Title: OmpA/MotB domain protein (ZMO0602) in Zymomonas mobilis

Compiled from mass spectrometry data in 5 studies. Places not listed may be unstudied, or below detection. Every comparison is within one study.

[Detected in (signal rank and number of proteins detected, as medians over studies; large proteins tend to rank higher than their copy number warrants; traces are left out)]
* cultured cells [#780 of 1500 (5 studies, 700 to 900)]

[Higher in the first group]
* Zymomonas mobilis ZM4 cells grown in minimal medium with glucose vs Zymomonas mobilis ZM4 cells grown in rich medium with glucose; minimal vs rich medium, anaerobic, growth phase: 1.7x (n=3)
* Zymomonas mobilis ZM4 cells grown in minimal medium with glucose vs Zymomonas mobilis ZM4 cells grown in rich medium with glucose; minimal vs rich medium, anaerobic, stationary phase: 1.9x (n=3)

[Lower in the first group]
* extracellular fraction (culture supernatant) of Zymomonas mobilis ZM4 expressing Caulobacter crescentus glycosyl hydrolase GH3; cellobiose-adapted growth vs glucose growth: 1.7x (n=3)
* extracellular fraction (culture supernatant) of Zymomonas mobilis ZM4 expressing Caulobacter crescentus glycosyl hydrolase GH3; sucrose-adapted growth vs glucose growth: 2.1x (n=3)
* Zymomonas mobilis ZM4 cultures grown anaerobically; 100% hydrolysate vs minimal medium: 2.1x (n=3)